Title: Adenine permease AdeP (adeP), Escherichia coli [P31466]

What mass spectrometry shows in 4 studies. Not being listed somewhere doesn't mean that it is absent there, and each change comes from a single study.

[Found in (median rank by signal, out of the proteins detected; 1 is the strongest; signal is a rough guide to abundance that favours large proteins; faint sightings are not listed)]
  cultured cells  rank 1400 of 2100 (1 study)

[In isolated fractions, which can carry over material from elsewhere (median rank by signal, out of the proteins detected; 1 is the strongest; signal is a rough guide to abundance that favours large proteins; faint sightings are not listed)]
  cultured cells, protein aggregates  rank 110 of 2400 (1 study)

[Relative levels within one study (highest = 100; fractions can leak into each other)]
  fractions of cultured cells: membrane vesicles, gradient fraction 4 100, membrane vesicles, gradient fraction 3 78, membrane vesicles, gradient fraction 2 76, membrane vesicles, gradient fraction 5 71, down to membrane vesicles 20

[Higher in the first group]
  hfq deletion vs wild type, in Escherichia coli K-12 MG1655 cells grown in Gutnick minimal medium and nitrogen-starved for 24 h: 1.4x (n=3)

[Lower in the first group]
  norvaline added vs no addition, editing-deficient IleRS with clpB deletion, in Escherichia coli K-12 cells: quantified only in ed dclpB blank (n=4)
  exponential phase vs lag phase, in OOPS interphase (protein-RNA adducts) from UV-cross-linked Escherichia coli K-12 DH5α cells grown in M9LB medium: 2.3x (n=3)
  early stationary phase vs exponential phase, in OOPS interphase (protein-RNA adducts) from UV-cross-linked Escherichia coli K-12 DH5α cells grown in M9LB medium: 1.4x (n=3)